ACSL3 – Fatty acid CoA ligase Acsl3, Homo sapiens [O95573] (entries 1 to 276 of 1105)

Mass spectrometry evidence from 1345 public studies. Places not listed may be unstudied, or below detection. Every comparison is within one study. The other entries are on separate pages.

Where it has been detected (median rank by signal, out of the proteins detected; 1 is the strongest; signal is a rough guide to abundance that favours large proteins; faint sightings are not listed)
CaOV3 cells [#60 of 5000 (1 study)]
cardiac microtissue [#68 of 3300 (1 study)]
NUGC-4 cells [#66 of 2300 (1 study)]
KURAMOCHI cells [#100 of 5100 (1 study)]
NIH:OVCAR-3 cells [#110 of 4900 (1 study)]
IGROV1 cells [#120 of 5200 (1 study)]
ES-2 cells [#130 of 4800 (1 study)]
N/TERT-1 keratinocytes [#160 of 6900 (1 study)]
OVSAHO cells [#140 of 5000 (1 study)]
Huh7 cells (Homo sapiens with MERS coronavirus) [#180 of 6900 (1 study)]
Hep3B2.1-7 cells [#180 of 6600 (1 study)]
prostate tumor orthograft (Homo sapiens with Mus musculus) [#120 of 3000 (1 study)]
MKN45 cells [#110 of 2400 (1 study)]
D283 Med cells [#220 of 9600 (1 study)]
Huh7 cells (Homo sapiens with SARS coronavirus) [#190 of 6500 (1 study)]
SK-MEL-28 cells [#210 of 7000 (2 studies, 160 to 260)]
LM3 cells [#180 of 5300 (1 study)]
prostate cancer cells [#210 of 7100 (3 studies, 180 to 1500)]
cultured breast cell line [#230 of 6900 (1 study)]
urothelial tumoroids [#170 of 3800 (1 study)]
VM-Cub-1 cells [#140 of 2400 (1 study)]
OMM2.3 cells [#170 of 3300 (1 study)]
SU.86.86 cells [#270 of 7900 (1 study)]
placenta barrier model [#250 of 7000 (1 study)]
HFFF-TERT fibroblasts (Homo sapiens with human cytomegalovirus) [#230 of 5800 (1 study)]
urothelial tumor cells [#190 of 3700 (1 study)]
anterior lens capsule [#230 of 5500 (1 study)]
PSN1 cells [#300 of 8900 (1 study)]
OV231 cells [#280 of 7200 (1 study)]
glioblastoma stem cells [#190 of 2900 (2 studies, 150 to 240)]
1321N1 cells [#370 of 11000 (1 study)]
HBLAK cells [#180 of 2400 (1 study)]
pericytes [#290 of 6500 (1 study)]
MNT-1 cells [#280 of 5800 (2 studies, 230 to 320)]
HFE145 cells [#180 of 2400 (1 study)]
A549 cells (Homo sapiens with Human adenovirus C serotype 5) [#280 of 5600 (1 study)]
RH36 cells [#260 of 4300 (1 study)]
451Lu cells [#250 of 4000 (1 study)]
limbal epithelial stem cells [#260 of 4100 (1 study)]
SK-MEL-239 cells [#280 of 4700 (1 study)]
HCCLM3 cells [#310 of 5800 (1 study)]
fibroblasts (Homo sapiens with Human betaherpesvirus 5) [#340 of 6900 (1 study)]
RERF-LC-KJ cells [#240 of 3300 (1 study)]
HBEC3-KT cells [#290 of 4600 (1 study)]
A549-hACE2 cells (Homo sapiens with Severe acute respiratory syndrome coronavirus 2) [#350 of 6700 (1 study)]
CuFi-5 cells [#260 of 3700 (1 study)]
WM239A cells [#370 of 7200 (1 study)]
A549-hACE2 cells [#360 of 6700 (1 study)]
A375R cells [#340 of 5600 (1 study)]
bone marrow-derived mesenchymal stromal cells [#110 of 650 (1 study)]
VCaP cells [#360 of 6300 (2 studies, 320 to 390)]
JHOC-5 cells [#380 of 6900 (2 studies, 100 to 660)]
HFFF-TERT fibroblasts (Homo sapiens with Human betaherpesvirus 5) [#400 of 7000 (2 studies, 310 to 490)]
UPMM2 cells [#260 of 3000 (1 study)]
Hs 578T cells [#360 of 5800 (1 study)]
SCC13 cells [#320 of 4400 (1 study)]
BxPC-3 cells [#280 of 3300 (3 studies, 280 to 520)]
low-grade serous ovarian cancer cells [#280 of 3400 (1 study)]
cholangiocytes [#430 of 7500 (1 study)]
PEO1 cells [#400 of 6300 (1 study)]
cervical squamous cell carcinoma cells [#400 of 6300 (1 study)]
HFFF-TERT fibroblasts [#430 of 6900 (2 studies, 420 to 440)]
RT-112 cells [#270 of 2600 (1 study)]
N/TERT keratinocytes [#360 of 4700 (1 study)]
HFFF2 cells (Homo sapiens with Human betaherpesvirus 5) [#430 of 6800 (1 study)]
bladder cancer cell lines [#370 of 4900 (1 study)]
KCNR cells [#500 of 8700 (1 study)]
HFFF-TERT fibroblasts (Homo sapiens with Vaccinia virus) [#440 of 6900 (2 studies, 430 to 460)]
UPMD2 cells [#300 of 3200 (1 study)]
293T cells (Homo sapiens with Severe acute respiratory syndrome coronavirus 2) [#470 of 7600 (1 study)]
SW1710 cells [#280 of 2500 (1 study)]
fibroblasts (Homo sapiens with human cytomegalovirus) [#460 of 6600 (1 study)]
NCI-H929 cells [#520 of 8500 (1 study)]
LS180 cells [#590 of 11000 (1 study)]
NCI-H292 cells [#260 of 2000 (1 study)]
A549 cells (Homo sapiens with Simian adenovirus Y25 with Severe acute respiratory syndrome coronavirus 2) [#460 of 6400 (1 study)]
urothelial cells [#490 of 7500 (1 study)]
KM12L4a cells [#430 of 5600 (1 study)]
SW1990 cells [#480 of 7000 (1 study)]
HSMM-C3 cells [#380 of 4100 (1 study)]
proximal tubular epithelial cells [#470 of 6400 (1 study)]
Mast97 cells [#550 of 8700 (1 study)]
LN-229 cells [#320 of 2900 (1 study)]
myospheres [#300 of 2500 (1 study)]
RD cells [#530 of 7700 (2 studies, 310 to 740)]
organotypic epidermis [#490 of 6700 (1 study)]
urothelial cells (Homo sapiens with BK polyomavirus) [#520 of 7500 (1 study)]
BPH1 cells [#240 of 1600 (1 study)]
tumor pericytes [#450 of 5600 (1 study)]
valve interstitial cells [#530 of 7600 (1 study)]
H4 cells [#440 of 5100 (1 study)]
liver sinusoidal endothelial cells [#510 of 6800 (1 study)]
gastric cancer cell lines [#550 of 7500 (1 study)]
Huh7 cells [#510 of 6500 (14 studies, middle half 290 to 780)]
vertebra bone marrow [#470 of 5400 (1 study)]
pericytes (Homo sapiens with Human immunodeficiency virus 1 with Severe acute respiratory syndrome coronavirus 2) [#520 of 6500 (1 study)]
WM-266-4 cells [#320 of 2500 (1 study)]
glioma stem cells [#540 of 7000 (3 studies, 410 to 810)]
HUVEC-CS cells [#500 of 5900 (1 study)]
skeletal muscle myotubes [#380 of 3400 (2 studies, 310 to 450)]
pericytes (Homo sapiens with Severe acute respiratory syndrome coronavirus 2) [#530 of 6500 (1 study)]
MAST109 cells [#620 of 8700 (1 study)]
fibroblasts (Homo sapiens with Murine respirovirus) [#570 of 7300 (1 study)]
intracellular in epithelial cells (Pseudomonas aeruginosa with Homo sapiens) [#430 of 4200 (1 study)]
AC16 cells [#540 of 6500 (2 studies, 300 to 780)]
MDA-MB-468 cells [#500 of 5600 (5 studies, 390 to 900)]
SK-MEL-2 cells [#560 of 6600 (1 study)]
Calu-3 cells [#590 of 7400 (2 studies, 280 to 910)]
astrocytes (Homo sapiens with Severe acute respiratory syndrome coronavirus 2) [#520 of 5600 (1 study)]
ABC-1 cells [#400 of 3300 (1 study)]
A549 cells (Homo sapiens with Influenza A virus) [#590 of 7100 (4 studies, 560 to 600)]
mammary xenograft tumor (Homo sapiens with Mus musculus) [#630 of 8100 (1 study)]
jejunal enteroids [#580 of 6700 (1 study)]
RD cells (Homo sapiens with Enterovirus A71) [#370 of 2600 (1 study)]
HepG2 cells [#550 of 5800 (21 studies, middle half 400 to 620)]
SKOV3-IP1 cells [#580 of 6300 (1 study)]
pancreatic ductal adenocarcinoma cells [#280 of 1400 (1 study)]
iPSC-derived cardiac cells [#600 of 6800 (1 study)]
LX-2 cells [#630 of 7300 (2 studies, 430 to 820)]
SaOS-2 cells [#610 of 7000 (1 study)]
astrocytes (Homo sapiens with Human immunodeficiency virus 1 with Severe acute respiratory syndrome coronavirus 2) [#550 of 5600 (1 study)]
gingival epithelial cells [#250 of 1100 (1 study)]
SK-HEP-1 cells [#440 of 3600 (1 study)]
Calu-3 cells (Homo sapiens with Severe acute respiratory syndrome coronavirus 2) [#640 of 7400 (4 studies, 240 to 1300)]
HFF-1 cells (Homo sapiens with Human betaherpesvirus 5) [#530 of 5100 (1 study)]
A673 cells [#580 of 5900 (2 studies, 330 to 830)]
A375 cells [#580 of 5800 (15 studies, middle half 400 to 850)]
EGI-1 cells [#580 of 5800 (1 study)]
melanoma [#650 of 7300 (3 studies, 510 to 2000)]
prostate cancer organoids [#640 of 7100 (1 study)]
HMC3 cells [#690 of 8100 (2 studies, 590 to 790)]
esophageal epithelium [#390 of 2500 (1 study)]
BT-549 cells [#660 of 7000 (3 studies, 490 to 1500)]
endothelial cells [#520 of 4300 (1 study)]
fibroblasts [#600 of 5700 (6 studies, 300 to 1700)]
Huh7 cells (Homo sapiens with Dengue virus) [#340 of 1800 (1 study)]
trophectoderm-like cells [#740 of 8600 (1 study)]
enteroids [#630 of 6300 (1 study)]
bronchial epithelial cells [#480 of 3700 (3 studies, 260 to 710)]
Caco-2 cells (Homo sapiens with Severe acute respiratory syndrome coronavirus 2) [#570 of 5100 (4 studies, 390 to 730)]
hepatic stellate cells [#640 of 6400 (1 study)]
HGEK-16 gingival keratinocytes (Homo sapiens with Aggregatibacter aphrophilus) [#460 of 3300 (1 study)]
BT40 cells [#550 of 4600 (1 study)]
NCI-H660 cells [#790 of 9500 (1 study)]
SNU-423 cells [#660 of 6600 (1 study)]
SUM159PT cells [#610 of 5600 (6 studies, 310 to 1200)]
K029A cells [#670 of 6600 (1 study)]
MFM223 and MDA-MB-231 cells [#690 of 6900 (1 study)]
pancreatic cancer cells [#660 of 6300 (3 studies, 290 to 1200)]
NCI-H1568 cells [#710 of 7200 (1 study)]
MDA-MB-231-LM2 cells [#630 of 5600 (1 study)]
A549 cells (Homo sapiens with Severe acute respiratory syndrome coronavirus 2) [#540 of 4100 (4 studies, 430 to 730)]
LNCaP cells [#600 of 5000 (8 studies, middle half 380 to 740)]
A549 cells [#680 of 6200 (30 studies, middle half 530 to 870)]
NUGC cells [#410 of 2200 (1 study)]
SUIT-2.028 cells [#360 of 1700 (1 study)]
SK-MEL-147 cells [#770 of 8000 (1 study)]
Huh-7 Lunet cells [#450 of 2700 (1 study)]
HLE-B3 cells [#590 of 4600 (1 study)]
trophoblast stem cells [#630 of 5200 (2 studies, 480 to 780)]
naive pluripotent stem cells [#570 of 4300 (1 study)]
GP2d cells [#690 of 6200 (1 study)]
KYSE-270 cells [#800 of 8300 (1 study)]
HSC-6 cells [#500 of 3200 (1 study)]
MCF10A cells [#600 of 4500 (10 studies, middle half 520 to 700)]
HepAD38 cells [#590 of 4400 (1 study)]
alveolar type 2 epithelial cells [#450 of 2600 (1 study)]
HFFF2 cells [#730 of 6700 (1 study)]
Huh7 cells (Homo sapiens with Severe acute respiratory syndrome coronavirus 2) [#690 of 5900 (2 studies, 130 to 1300)]
retinal pigment epithelium [#760 of 7100 (1 study)]
HGEK-16 gingival keratinocytes [#500 of 3100 (1 study)]
pelvis bone marrow [#670 of 5500 (1 study)]
SW1463 cells [#840 of 8600 (1 study)]
placental villi (Homo sapiens with Zika virus) [#520 of 3200 (1 study)]
CHLA-266 cells [#480 of 2700 (1 study)]
bronchial epithelial cells (Homo sapiens with Severe acute respiratory syndrome coronavirus 2) [#680 of 5400 (1 study)]
bronchial epithelial cells (Homo sapiens with Severe acute respiratory syndrome-related coronavirus) [#680 of 5400 (1 study)]
GAMG cells [#770 of 7000 (2 studies, 640 to 910)]
epidermal keratinocytes [#430 of 2100 (2 studies, 130 to 720)]
A549 cells (Homo sapiens with Influenza B virus) [#680 of 5300 (1 study)]
ERα-CALUX cells [#640 of 4700 (1 study)]
HGEK-16 gingival keratinocytes (Homo sapiens with Aggregatibacter actinomycetemcomitans) [#540 of 3300 (1 study)]
SK-N-BE(2) cells (Homo sapiens with Human alphaherpesvirus 3) [#700 of 5600 (1 study)]
QH cells [#560 of 3500 (1 study)]
intestinal organoid monolayers (Homo sapiens with microbial community) [#750 of 6300 (1 study)]
92-1 cells [#520 of 2900 (1 study)]
U-87 MG cells [#690 of 5200 (4 studies, 450 to 890)]
Caco-2 cells [#670 of 4900 (6 studies, 400 to 2900)]
COR-L24 cells [#880 of 8500 (1 study)]
Huh1 cells [#740 of 5900 (2 studies, 320 to 1200)]
cultured cancer cells [#880 of 8300 (1 study)]
Flp-In T-REx 293 cells [#880 of 8300 (1 study)]
OVCAR-8 cells [#760 of 6000 (3 studies, 640 to 1200)]
NT2-D1 cells [#680 of 4800 (1 study)]
LS1034 cells [#870 of 7900 (1 study)]
1BR3-hTERT cells [#850 of 7400 (1 study)]
pancreatic cancer cell lines [#590 of 3500 (1 study)]
placental villi [#560 of 3200 (1 study)]
induced pluripotent stem cells [#830 of 7000 (20 studies, middle half 620 to 1100)]
MOLT-4 cells [#750 of 5600 (2 studies, 490 to 1000)]
HGEK-16 gingival keratinocytes (Homo sapiens with Aggregatibacter aphrophilus with Aggregatibacter actinomycetemcomitans) [#580 of 3300 (1 study)]
PC-3 cells [#770 of 5800 (10 studies, middle half 690 to 950)]
H4 neuroglioma cells [#590 of 3500 (1 study)]
NCI-H23 cells [#740 of 5400 (2 studies, 600 to 890)]
HT-29 cells [#850 of 7100 (6 studies, 180 to 1600)]
iris [#530 of 2800 (1 study)]
H1299 cells [#870 of 7300 (3 studies, 760 to 1200)]
lung adenocarcinoma cells [#860 of 7100 (2 studies, 470 to 1200)]
iPSC-derived endothelial cells [#830 of 6700 (1 study)]
BT12 cells [#490 of 2400 (1 study)]
mature monocyte-derived dendritic cells [#630 of 3800 (1 study)]
OV81.2 cells [#870 of 7200 (1 study)]
gingival fibroblasts (Homo sapiens with Human alphaherpesvirus 1) [#740 of 5200 (1 study)]
SCC-25 cells [#590 of 3300 (1 study)]
bone marrow stromal stem cells [#630 of 3700 (1 study)]
embryonic stem cells [#870 of 7100 (6 studies, 600 to 1400)]
MKN cells [#490 of 2200 (1 study)]
hTERT RPE-1 cells [#880 of 7100 (3 studies, 710 to 1400)]
UPMM3 cells [#590 of 3200 (1 study)]
adipocytes [#640 of 3700 (2 studies, 260 to 1000)]
keratinocytes [#670 of 4100 (6 studies, 250 to 910)]
Ishikawa cells [#770 of 5400 (2 studies, 440 to 1100)]
craniopharyngioma [#630 of 3600 (1 study)]
iPSC-derived neural cells [#960 of 8300 (1 study)]
Ewing sarcoma cells [#900 of 7300 (1 study)]
UM-UC-3 cells [#680 of 4100 (2 studies, 470 to 890)]
QBI-293 cells [#890 of 7000 (1 study)]
293T cells [#790 of 5400 (2 studies, 440 to 1100)]
intestinal epithelial cell monolayers [#790 of 5500 (1 study)]
iPSC-derived cardioids [#730 of 4600 (1 study)]
colorectal cancer organoids [#850 of 6200 (3 studies, 660 to 1400)]
SK-OV-3 cells [#720 of 4400 (4 studies, 50 to 1300)]
pluripotent stem cells [#810 of 5600 (1 study)]
T24 cells [#870 of 6400 (2 studies, 660 to 1100)]
SCaBER cells [#800 of 5400 (1 study)]
H441 cells [#950 of 7600 (3 studies, 860 to 1000)]
lymphoma cell lines [#1100 of 9100 (1 study)]
MelJuSo cells [#790 of 5000 (2 studies, 480 to 1100)]
PC-3 and PC-3M cells [#570 of 2600 (1 study)]
myoblasts (Homo sapiens with Zika virus) [#640 of 3300 (1 study)]
THP-1 cells (Homo sapiens with Semliki Forest virus) [#790 of 4900 (1 study)]
pancreatic stellate cells [#730 of 4200 (1 study)]
DKFZ-BT40 cells [#850 of 5600 (1 study)]
BEAS-2B cells [#810 of 5100 (2 studies, 760 to 870)]
retina [#720 of 4100 (2 studies, 600 to 860)]
iPSC-derived cortical neurons [#840 of 5500 (2 studies, 710 to 970)]
kidney tubular epithelial cells [#1100 of 9200 (1 study)]
cerebral organoids [#890 of 6100 (7 studies, 130 to 3700)]
Caki-2 cells [#650 of 3300 (1 study)]
AGS cells [#830 of 5300 (3 studies, 570 to 1000)]
SCC61 cells [#660 of 3300 (1 study)]
skin organoid epidermis [#970 of 7100 (1 study)]
OECM-1 cells [#940 of 6700 (1 study)]
monocyte-derived dendritic cells [#530 of 2100 (1 study)]
differentiated neural progenitor cells [#890 of 5900 (1 study)]
SNU-C5 cells (Homo sapiens with Escherichia coli) [#1100 of 9100 (1 study)]
HFF cells infected with parasites (Toxoplasma gondii with Homo sapiens) [#740 of 4000 (1 study)]
oocytes [#510 of 1900 (1 study)]
skull bone marrow [#770 of 4300 (1 study)]
brain microvascular endothelial cells [#810 of 4900 (5 studies, 690 to 1100)]
DKFZ-BT66 cells [#880 of 5700 (1 study)]
OVCAR-3 cells [#1000 of 7300 (3 studies, 420 to 1300)]
Huh7 cells (Homo sapiens with Zika virus) [#500 of 1800 (1 study)]
BJ-5ta cells [#940 of 6400 (1 study)]
HPAC cells [#580 of 2400 (3 studies, 300 to 870)]
NBL-S cells [#740 of 3900 (1 study)]
aortic smooth muscle cells [#860 of 5300 (1 study)]
premotor cortex [#720 of 3700 (1 study)]
acute myeloid leukemia cells [#780 of 4300 (1 study)]
SK-N-BE(2)-C cells [#820 of 4700 (1 study)]
NCI-H1650 cells [#690 of 3300 (1 study)]
giant cell tumor of bone cells [#1000 of 7000 (1 study)]
MDA-MB-435 cells [#540 of 2000 (1 study)]
NALM-6 cells [#1100 of 8100 (1 study)]
MEG-01 cells [#1000 of 7300 (2 studies, 880 to 1200)]
HCT116 cells [#870 of 5300 (33 studies, middle half 700 to 1100)]